Small-molecule profile of mouse heart tissue (FVB/N mice, vehicle-treated) by GC-MS

Hearts were collected from FVB/N mice given a daily vehicle (PBS) control for two weeks, as the comparison group in a study of sorafenib cardiotoxicity. The tissue was flash-frozen, extracted with acetonitrile/water and methanol, and the polar and lipid-soluble small molecules were chemically derivatized and measured by gas chromatography–mass spectrometry. The method detects amino acids, organic acids, sugars, fatty acids and sterols but not most intact lipids.

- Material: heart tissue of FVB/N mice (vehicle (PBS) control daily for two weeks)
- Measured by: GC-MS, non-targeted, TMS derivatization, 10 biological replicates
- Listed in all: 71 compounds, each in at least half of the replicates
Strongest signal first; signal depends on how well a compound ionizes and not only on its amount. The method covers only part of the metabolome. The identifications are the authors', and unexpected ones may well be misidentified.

Phosphoric acid; Taurine; Cholesterol; Lactic acid; Stearic acid; Hexose; Glutamic acid; Palmitic acid; AMP; Urea; myo-Inositol; Malic acid; Creatinine; Succinic acid; Glycerol 3-phosphate; Citric acid or Isocitric acid; Aspartic acid; 2-Aminoadipic acid; Docosahexaenoic acid; Alanine; Lysine; Phosphoethanolamine; Glutamine; Fumaric acid; Linoleic acid; Serine.
Pyrophosphate; Dehydroascorbic acid or 2-Oxoglutaric acid; Glycine; Hypotaurine; Campesterol; Threonine; Benzoic acid; Pantothenic acid; Squalene; 3-Hydroxybutyric acid; Adenosine or Inosine; Arachidonic acid or Eicosapentaenoic acid; Hexose phosphate; Myristic acid or Pentadecanol; Oleic acid; Adenine; 1,5-Anhydroglucitol; Phenol; 2-Hydroxypyridine; Inositol 2-phosphate; Heptadecanoic acid or Octadecanol; Valine; Tyrosine; 6-Hydroxynicotinic acid; Dehydroalanine; Phenylalanine.
Arachidic acid or 1-Heneicosanol; Inosine or Adenosine; Methylphosphate; Spermidine; Pentadecanoic acid or Hexadecanol; Nicotinamide; Pentitol; beta-Sitosterol; Ethanolamine; Homoserine; Disaccharide; Methionine; Pyruvic acid; alpha-Tocopherol; Leucine or Isoleucine; Ketohexose; Hexitol; Hypoxanthine; Methylthioadenosine.

Taurine, one of the most abundant free amino acids in cardiomyocytes, is among the strongest signals, alongside cholesterol, lactate and glutamate. Several citric acid cycle intermediates (malate, succinate, citrate, fumarate) and AMP are also prominent, consistent with the heart's heavy oxidative metabolism. Whole heart tissue contains blood, so some circulating metabolites such as urea and hexose partly reflect plasma.